**DNA (cytosine-5)-methyltransferase (dnmt1) in Danio rerio**

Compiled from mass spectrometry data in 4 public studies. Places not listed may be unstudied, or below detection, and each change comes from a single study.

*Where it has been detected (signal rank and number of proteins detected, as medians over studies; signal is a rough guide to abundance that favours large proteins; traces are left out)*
embryo — #920 of 5700 (2 studies, 180 to 1700)
PAC2 cells — #1100 of 6400 (1 study)
larval trunk — #2700 of 5700 (1 study)

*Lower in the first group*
day 14 (stationary phase) vs day 8 (exponential phase) [zebrafish PAC2 embryonic cell line cultured cells]: 2.5× (n=4)
day 28 (late stationary phase) vs day 4 (early exponential phase) [zebrafish PAC2 embryonic cell line cultured cells]: 6.8× (n=3)
day 18 (early stationary phase) vs day 7 (mid-exponential phase) [zebrafish PAC2 embryonic cell line cultured cells]: 4.8× (n=3)